# Large-conductance mechanosensitive channel (mscL), Bacteroides thetaiotaomicron

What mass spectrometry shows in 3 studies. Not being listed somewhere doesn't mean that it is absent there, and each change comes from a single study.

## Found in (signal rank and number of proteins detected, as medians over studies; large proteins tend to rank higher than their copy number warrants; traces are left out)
cultured cells  rank 490 of 2000 (2 studies, 240 to 730)

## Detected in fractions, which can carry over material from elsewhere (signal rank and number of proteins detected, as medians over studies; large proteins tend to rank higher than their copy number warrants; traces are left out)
cultured cells, membranes  rank 97 of 3200 (1 study)

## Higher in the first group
BT1221 (G6PDH) deletion vs wild type [whole cells of Bacteroides thetaiotaomicron VPI-5482]: 1.8-fold (n=6)
rokA (glucokinase) deletion vs wild type [whole cells of Bacteroides thetaiotaomicron VPI-5482]: 1.7-fold (n=5)

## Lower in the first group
ppGpp0 in rokA deletion vs rokA deletion alone [whole cells of Bacteroides thetaiotaomicron VPI-5482]: 2-fold (n=5)